Carbonic anhydrase (CA12) in Sus scrofa

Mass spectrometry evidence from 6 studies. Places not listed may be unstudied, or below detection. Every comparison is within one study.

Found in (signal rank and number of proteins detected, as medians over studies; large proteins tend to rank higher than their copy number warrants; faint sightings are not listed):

glomerulus  rank 360 of 1400 (1 study)
kidney  rank 930 of 3300 (1 study)
proximal colon  rank 1100 of 3500 (1 study)
distal colon  rank 1800 of 3200 (1 study)
pancreas  rank 2700 of 6900 (1 study)
pancreatic ductal organoids  rank 3300 of 8300 (1 study)

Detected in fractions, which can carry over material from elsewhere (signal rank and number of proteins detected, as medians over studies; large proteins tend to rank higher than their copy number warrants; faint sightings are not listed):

gastric parietal cells, tubulovesicles  rank 120 of 2400 (1 study)
gastric parietal cells, stimulation-associated vesicles  rank 170 of 2400 (1 study)

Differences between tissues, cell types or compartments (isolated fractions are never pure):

jejunum vs proximal colon — gastrointestinal mucus of adult pig — 1.4x lower (n=3)